# Bacillus subtilis Glycerol-3-phosphate acyltransferase (plsY) [Q45064]

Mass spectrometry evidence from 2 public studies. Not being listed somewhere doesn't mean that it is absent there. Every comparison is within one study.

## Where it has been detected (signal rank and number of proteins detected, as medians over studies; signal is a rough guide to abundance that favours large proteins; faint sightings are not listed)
* cultured cells | no. 1000 of 1700 (2 studies, 960 to 1100)

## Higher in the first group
* stressosome component deletion vs wild type, untreated, in Bacillus subtilis PY79 cells with clean deletion of rsbRA-rsbS and all other stressosome components vs Bacillus subtilis PY79 wild-type cells: 1.6x (n=3)
* rsbRA and rsbS stop codons with other stressosome component deletions vs wild type, untreated, in Bacillus subtilis PY79 cells with stop codons in rsbRA and rsbS and deletion of other stressosome components vs Bacillus subtilis PY79 wild-type cells: 1.6x (n=3)

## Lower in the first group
* 3% ethanol (60 min) vs untreated, in stressosome deletion strain, in Bacillus subtilis PY79 cells with clean deletion of rsbRA-rsbS and all other stressosome components: 1.9x (n=3)
* 3% ethanol (60 min) vs untreated, in rsbRA/rsbS stop-codon strain, in Bacillus subtilis PY79 cells with stop codons in rsbRA and rsbS and deletion of other stressosome components: 2.8x (n=3)